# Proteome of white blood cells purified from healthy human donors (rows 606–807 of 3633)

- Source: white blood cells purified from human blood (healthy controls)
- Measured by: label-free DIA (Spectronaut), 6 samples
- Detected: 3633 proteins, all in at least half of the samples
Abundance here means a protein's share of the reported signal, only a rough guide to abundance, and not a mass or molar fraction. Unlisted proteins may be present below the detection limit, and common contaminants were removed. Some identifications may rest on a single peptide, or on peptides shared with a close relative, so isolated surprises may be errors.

rank	gene	description	abundance (ppm)
606	VPS33B	Vacuolar protein sorting-associated protein 33B	86
607	PEBP1	Phosphatidylethanolamine-binding protein 1	86
608	NEXN	Nexilin	85
609	CPNE1	Copine-1	85
610	STAT3	Signal transducer and activator of transcription 3	85
611	SSB	Lupus La protein	85
612	ORM2	Alpha-1-acid glycoprotein 2	85
613	FCER1G	High affinity immunoglobulin epsilon receptor subunit gamma	85
614	MGST2	Microsomal glutathione S-transferase 2	84
615	PDIA5	Protein disulfide-isomerase A5	84
616	PLCG2	1-phosphatidylinositol 4,5-bisphosphate phosphodiesterase gamma-2	84
617	IGKC	Immunoglobulin kappa constant	84
618	VDAC3	Non-selective voltage-gated ion channel VDAC3	84
619	MAPRE1	Microtubule-associated protein RP/EB family member 1	83
620	PPP2R1A	Serine/threonine-protein phosphatase 2A 65 kDa regulatory subunit A alpha isoform	83
621	TST	Thiosulfate sulfurtransferase	83
622	YWHAE	14-3-3 protein epsilon	83
623	UBE2N	Ubiquitin-conjugating enzyme E2 N	83
624	MCU	Calcium uniporter protein, mitochondrial	83
625	KHDRBS1	KH domain-containing, RNA-binding, signal transduction-associated protein 1	82
626	UGGT1	UDP-glucose:glycoprotein glucosyltransferase 1	82
627	SELL	L-selectin	82
628	XRCC6	X-ray repair cross-complementing protein 6	82
629	CCT6A	T-complex protein 1 subunit zeta	82
630	FMNL1	Formin-like protein 1	82
631	EIF4A1	Eukaryotic initiation factor 4A-I	82
632	MTHFD1	C-1-tetrahydrofolate synthase, cytoplasmic	82
633	ACAP1	Arf-GAP with coiled-coil, ANK repeat and PH domain-containing protein 1	81
634	QSOX1	Sulfhydryl oxidase 1	81
635	MPP1	55 kDa erythrocyte membrane protein	81
636	ATP6V1A	V-type proton ATPase catalytic subunit A	81
637	FGR	Tyrosine-protein kinase Fgr	81
638	EIF2S3	Eukaryotic translation initiation factor 2 subunit 3	81
639	PPP2R5A	Serine/threonine-protein phosphatase 2A 56 kDa regulatory subunit alpha isoform	80
640	ANKLE2	Ankyrin repeat and LEM domain-containing protein 2	80
641	ILF3	Interleukin enhancer-binding factor 3	80
642	MRS2	Magnesium transporter MRS2 homolog, mitochondrial	80
643	CCT7	T-complex protein 1 subunit eta	80
644	TREML1	Trem-like transcript 1 protein	80
645	DDX17	Probable ATP-dependent RNA helicase DDX17	80
646	AMPD3	AMP deaminase 3	80
647	YARS1	Tyrosine--tRNA ligase, cytoplasmic	80
648	MCTS1	Malignant T-cell-amplified sequence 1	79
649	USP14	Ubiquitin carboxyl-terminal hydrolase 14	79
650	EWSR1	RNA-binding protein EWS	79
651	PADI2	Protein-arginine deiminase type-2	79
652	NT5C2	Cytosolic purine 5'-nucleotidase	79
653	IMPDH2	Inosine-5'-monophosphate dehydrogenase 2	79
654	ACTR1B	Beta-centractin	78
655	YWHAQ	14-3-3 protein theta	78
656	DAD1	Dolichyl-diphosphooligosaccharide--protein glycosyltransferase subunit DAD1	78
657	HBD	Hemoglobin subunit delta	78
658	OTULINL	Inactive ubiquitin thioesterase OTULINL	78
659	LY6G6F	Lymphocyte antigen 6 complex locus protein G6f	78
660	ALDH9A1	4-trimethylaminobutyraldehyde dehydrogenase	78
661	KIF2A	Kinesin-like protein KIF2A	78
662	PTX3	Pentraxin-related protein PTX3	77
663	ATP5MK	ATP synthase F(0) complex subunit k, mitochondrial	77
664	NDUFV1	NADH dehydrogenase [ubiquinone] flavoprotein 1, mitochondrial	77
665	ACTR1A	Alpha-centractin	77
666	STT3B	Dolichyl-diphosphooligosaccharide--protein glycosyltransferase subunit STT3B	77
667	TMX1	Thioredoxin-related transmembrane protein 1	77
668	VPS4B	Vacuolar protein sorting-associated protein 4B	77
669	PIP4P2	Type 2 phosphatidylinositol 4,5-bisphosphate 4-phosphatase	77
670	CTTN	Src substrate cortactin	76
671	CYFIP1	Cytoplasmic FMR1-interacting protein 1	76
672	ATP5F1E/ATP5F1EP2	ATP synthase F(1) complex subunit epsilon, mitochondrial	76
673	NEFM	Neurofilament medium polypeptide	76
674	HMGN1	Non-histone chromosomal protein HMG-14	76
675	TMOD3	Tropomodulin-3	76
676	RPN1	Dolichyl-diphosphooligosaccharide--protein glycosyltransferase subunit 1	76
677	TMEM43	Transmembrane protein 43	76
678	CMTM5	CKLF-like MARVEL transmembrane domain-containing protein 5	76
679	SPCS3	Signal peptidase complex subunit 3	76
680	LPCAT3	Lysophospholipid acyltransferase 5	76
681	PPP2CB/PPP2CA	Serine/threonine-protein phosphatase 2A catalytic subunit beta isoform	75
682	FUBP1	Far upstream element-binding protein 1	75
683	NARS1	Asparagine--tRNA ligase, cytoplasmic	75
684	IGHA2	Immunoglobulin heavy constant alpha 2	75
685	ELMO2	Engulfment and cell motility protein 2	75
686	FKBP2	Peptidyl-prolyl cis-trans isomerase FKBP2	74
687	PSAP	Prosaposin	74
688	APP	Amyloid-beta precursor protein	74
689	RPL28	Large ribosomal subunit protein eL28	74
690	ALOX12	Polyunsaturated fatty acid lipoxygenase ALOX12	74
691	CD44	CD44 antigen	74
692	LCK	Tyrosine-protein kinase Lck	73
693	KCNAB2	Voltage-gated potassium channel subunit beta-2	73
694	RUVBL1	RuvB-like 1	73
695	GDI1	Rab GDP dissociation inhibitor alpha	73
696	COPB1	Coatomer subunit beta	73
697	HPRT1	Hypoxanthine-guanine phosphoribosyltransferase	73
698	SEC11A	Signal peptidase complex catalytic subunit SEC11A	73
699	RPS19	Small ribosomal subunit protein eS19	72
700	ATP5ME	ATP synthase F(0) complex subunit e, mitochondrial	72
701	ADD3	Gamma-adducin	72
702	CLTB	Clathrin light chain B	72
703	RACK1	Small ribosomal subunit protein RACK1	72
704	GIMAP4	GTPase IMAP family member 4	72
705	AKR1A1	Aldo-keto reductase family 1 member A1	71
706	ITGA2	Integrin alpha-2	71
707	FDPS	Farnesyl pyrophosphate synthase	71
708	RASA3	Ras GTPase-activating protein 3	70
709	DDX39B	Spliceosome RNA helicase DDX39B	70
710	TMA7	Translation machinery-associated protein 7	70
711	FPR2	N-formyl peptide receptor 2	70
712	MAGT1	Dolichyl-diphosphooligosaccharide--protein glycosyltransferase subunit MAGT1	70
713	HNRNPUL1	Heterogeneous nuclear ribonucleoprotein U-like protein 1	69
714	WDR44	WD repeat-containing protein 44	69
715	CD84	SLAM family member 5	69
716	HNRNPA3	Heterogeneous nuclear ribonucleoprotein A3	69
717	ASAH1	Acid ceramidase	69
718	PSMC2	26S proteasome regulatory subunit 7	69
719	BLTP2	Bridge-like lipid transfer protein family member 2	68
720	SEPTIN9	Septin-9	68
721	CBR1	Carbonyl reductase [NADPH] 1	68
722	RAB8A	Ras-related protein Rab-8A	68
723	NNT	NAD(P) transhydrogenase, mitochondrial	68
724	CISD2	CDGSH iron-sulfur domain-containing protein 2	68
725	EZR	Ezrin	68
726	LYN	Tyrosine-protein kinase Lyn	68
727	PAICS	Bifunctional phosphoribosylaminoimidazole carboxylase/phosphoribosylaminoimidazole succinocarboxamide synthetase	67
728	RUVBL2	RuvB-like 2	67
729	PFKP	ATP-dependent 6-phosphofructokinase, platelet type	67
730	NAPA	Alpha-soluble NSF attachment protein	67
731	BASP1	Brain acid soluble protein 1	67
732	PFKL	ATP-dependent 6-phosphofructokinase, liver type	67
733	HNRNPH1	Heterogeneous nuclear ribonucleoprotein H	67
734	SRSF6	Serine/arginine-rich splicing factor 6	66
735	ESYT2	Extended synaptotagmin-2	66
736	ADRM1	Proteasomal ubiquitin receptor ADRM1	66
737	SPN	Leukosialin	66
738	TNFAIP8L2	Tumor necrosis factor alpha-induced protein 8-like protein 2	66
739	TMEM30A	Cell cycle control protein 50A	66
740	SLFN5	Schlafen family member 5	66
741	HDGF	Hepatoma-derived growth factor	66
742	TIMP1	Metalloproteinase inhibitor 1	66
743	AP1G1	AP-1 complex subunit gamma-1	65
744	LRRFIP2	Leucine-rich repeat flightless-interacting protein 2	65
745	LILRA3	Leukocyte immunoglobulin-like receptor subfamily A member 3	64
746	RPS23	Small ribosomal subunit protein uS12	64
747	PGP	Glycerol-3-phosphate phosphatase	64
748	NUDT5	ADP-sugar pyrophosphatase	64
749	TF	Serotransferrin	64
750	FTH1	Ferritin heavy chain	64
751	TBCA	Tubulin-specific chaperone A	64
752	CORO2A	Coronin-2A	64
753	NAP1L1	Nucleosome assembly protein 1-like 1	64
754	SMAP2	Stromal membrane-associated protein 2	64
755	CCL5	C-C motif chemokine 5	64
756	ARHGAP4	Rho GTPase-activating protein 4	64
757	ELAC2	Zinc phosphodiesterase ELAC protein 2	64
758	GOT1	Aspartate aminotransferase, cytoplasmic	63
759	CCT3	T-complex protein 1 subunit gamma	63
760	PPP1CB	Serine/threonine-protein phosphatase PP1-beta catalytic subunit	63
761	RPL10	Large ribosomal subunit protein uL16	63
762	PFDN2	Prefoldin subunit 2	63
763	CBL	E3 ubiquitin-protein ligase CBL	63
764	CCT4	T-complex protein 1 subunit delta	63
765	PDCD6	Programmed cell death protein 6	63
766	RPS2	Small ribosomal subunit protein uS5	63
767	DNAJC13	DnaJ homolog subfamily C member 13	63
768	CA4	Carbonic anhydrase 4	63
769	LTB4R	Leukotriene B4 receptor 1	63
770	DHX15	ATP-dependent RNA helicase DHX15	62
771	NCKAP1	Nck-associated protein 1	62
772	GLUD1	Glutamate dehydrogenase 1, mitochondrial	62
773	TRAPPC3	Trafficking protein particle complex subunit 3	62
774	GYG1	Glycogenin-1	62
775	STAT1	Signal transducer and activator of transcription 1-alpha/beta	62
776	IGHG2	Immunoglobulin heavy constant gamma 2	62
777	FAM162A	Protein FAM162A	62
778	FYB1	FYN-binding protein 1	62
779	AP1B1	AP-1 complex subunit beta-1	62
780	RPL18A	Large ribosomal subunit protein eL20	61
781	ANPEP	Aminopeptidase N	61
782	UQCRFS1	Cytochrome b-c1 complex subunit Rieske, mitochondrial	61
783	NDUFA13	NADH dehydrogenase [ubiquinone] 1 alpha subcomplex subunit 13	61
784	SCCPDH	Saccharopine dehydrogenase-like oxidoreductase	61
785	HLA-C	HLA class I histocompatibility antigen, C alpha chain	61
786	AP3M1	AP-3 complex subunit mu-1	61
787	SLC25A20	Mitochondrial carnitine/acylcarnitine carrier protein	61
788	TPP1	Tripeptidyl-peptidase 1	60
789	ATP1A1	Sodium/potassium-transporting ATPase subunit alpha-1	60
790	PDLIM1	PDZ and LIM domain protein 1	60
791	SARS1	Serine--tRNA ligase, cytoplasmic	60
792	POGLUT1	Protein O-glucosyltransferase 1	60
793	PDCD10	Programmed cell death protein 10	60
794	ETFB	Electron transfer flavoprotein subunit beta	59
795	RO60	RNA-binding protein RO60	59
796	RTN2	Reticulon-2	59
797	AKR1B1	Aldo-keto reductase family 1 member B1	59
798	LASP1	LIM and SH3 domain protein 1	59
799	TCIRG1	V-type proton ATPase 116 kDa subunit a 3	59
800	STT3A	Dolichyl-diphosphooligosaccharide--protein glycosyltransferase subunit STT3A	59
801	PTPRCAP	Protein tyrosine phosphatase receptor type C-associated protein	59
802	ARL8A	ADP-ribosylation factor-like protein 8A	59
803	RPL30	Large ribosomal subunit protein eL30	59
804	TPT1	Translationally-controlled tumor protein	59
805	ATP6V1D	V-type proton ATPase subunit D	59
806	LSM7	U6 snRNA-associated Sm-like protein LSm7	59
807	AK1	Adenylate kinase isoenzyme 1	59